**Cbl-b interaction partners in unstimulated primary mouse CD4+ T cells**

Cbl-b is an E3 ubiquitin ligase that sets the threshold for T-cell activation. Mice were engineered to express it with a One-Strep tag from its own gene. Expanded CD4+ T cells from these mice were left unstimulated, and Cbl-b complexes were purified on Strep-Tactin beads. The same purification from untagged wild-type cells is the control.

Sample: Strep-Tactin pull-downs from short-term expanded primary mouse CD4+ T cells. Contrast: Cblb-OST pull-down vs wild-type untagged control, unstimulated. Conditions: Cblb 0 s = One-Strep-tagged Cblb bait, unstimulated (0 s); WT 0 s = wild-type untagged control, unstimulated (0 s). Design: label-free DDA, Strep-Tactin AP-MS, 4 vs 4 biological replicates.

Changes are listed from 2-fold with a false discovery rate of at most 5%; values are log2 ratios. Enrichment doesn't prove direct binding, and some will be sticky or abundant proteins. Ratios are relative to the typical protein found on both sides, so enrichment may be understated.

Of 493 proteins compared, 2 were enriched.

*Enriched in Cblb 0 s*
Cblb: +10.0, 4/4 agree; Ubash3a: +8.2, 4/4 agree.

Apart from the bait, Ubash3a (STS-2/TULA) is enriched. This protein binds Cbl-family ligases through its SH3 domain and already associates with Cbl-b before stimulation.